**Streptococcus pneumoniae walK Sensor histidine protein kinase/phosphatase WalK**

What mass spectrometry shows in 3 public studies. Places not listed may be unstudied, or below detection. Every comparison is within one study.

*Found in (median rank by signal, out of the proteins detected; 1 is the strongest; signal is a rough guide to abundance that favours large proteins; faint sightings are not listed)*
  cultured cells; #870 of 1300 (1 study)

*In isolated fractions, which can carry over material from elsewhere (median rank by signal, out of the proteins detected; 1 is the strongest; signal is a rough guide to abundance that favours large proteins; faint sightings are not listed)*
  cultured cells, extracellular vesicles; #130 of 660 (1 study)

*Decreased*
  cultures of Streptococcus pneumoniae strain 4496; RPMI with glucose vs serum: 2x (n=6)
  cultures of Streptococcus pneumoniae strain 947; RPMI with glucose vs serum: 2x (n=6)
  cultures of Streptococcus pneumoniae strain 947; RPMI with galactose vs serum: 1.7x (n=6)